== MICOS complex subunit MIC60 (CHLRE_08g358950v5) in Chlamydomonas reinhardtii ==

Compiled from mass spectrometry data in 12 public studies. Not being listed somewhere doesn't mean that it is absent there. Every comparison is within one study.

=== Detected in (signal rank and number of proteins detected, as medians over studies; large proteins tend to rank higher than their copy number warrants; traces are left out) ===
cultured cells: no. 1500 of 3000 (11 studies, middle half 1300 to 1600)

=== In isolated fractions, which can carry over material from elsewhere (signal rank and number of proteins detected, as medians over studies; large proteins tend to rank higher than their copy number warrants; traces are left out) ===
cultured cells, mitochondria: no. 110 of 600 (1 study)

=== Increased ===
very low CO2 (24 h) vs high CO2, in wild type — Chlamydomonas reinhardtii CC-4349 cells grown photoautotrophically — 1.9-fold (n=6)